**Isocitrate dehydrogenase (idh3a) in Danio rerio**

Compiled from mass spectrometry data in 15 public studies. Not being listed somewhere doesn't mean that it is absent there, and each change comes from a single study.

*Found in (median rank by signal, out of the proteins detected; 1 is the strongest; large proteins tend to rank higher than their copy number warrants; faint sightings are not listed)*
- ventricle; #190 of 5000 (1 study)
- atrium; #210 of 5300 (1 study)
- heart; #180 of 1200 (1 study)
- sperm; #400 of 4700 (1 study)
- PAC2 cells; #470 of 6400 (1 study)
- heart atrium; #180 of 830 (1 study)
- embryo; #350 of 2700 (2 studies, 330 to 370)
- larval trunk; #580 of 5700 (1 study)
- endothelial cells; #400 of 2000 (1 study)
- heart ventricle; #230 of 440 (1 study)
- liver; #810 of 5200 (1 study)
- medulla oblongata; #320 of 580 (1 study)
- tectum and habenula; #440 of 720 (1 study)
- testis; #680 of 1100 (1 study)
- eye; #1700 of 2700 (1 study)

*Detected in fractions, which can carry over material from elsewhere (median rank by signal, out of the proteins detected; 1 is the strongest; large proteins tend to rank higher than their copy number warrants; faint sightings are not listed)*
- skeletal muscle, mitochondria; #310 of 1100 (1 study)